Title: pepB (Peptidase B), Yersinia pestis

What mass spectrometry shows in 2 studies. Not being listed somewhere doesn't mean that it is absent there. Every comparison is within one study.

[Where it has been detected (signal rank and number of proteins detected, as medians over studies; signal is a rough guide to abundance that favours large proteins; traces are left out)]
- cultured cells	no. 350 of 1600 (1 study)
- flea proventriculus (Yersinia pestis with Xenopsylla cheopis)	no. 480 of 1300 (1 study)

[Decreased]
- Yersinia pestis KIM10+ grown in LB broth at 21 °C to mid-exponential phase | hdfR deletion vs wild type, grown at 21 °C | 1.5x (n=5)
- Yersinia pestis KIM10+ grown in LB broth at 37 °C to mid-exponential phase | hdfR deletion vs wild type, grown at 37 °C | 1.6x (n=5)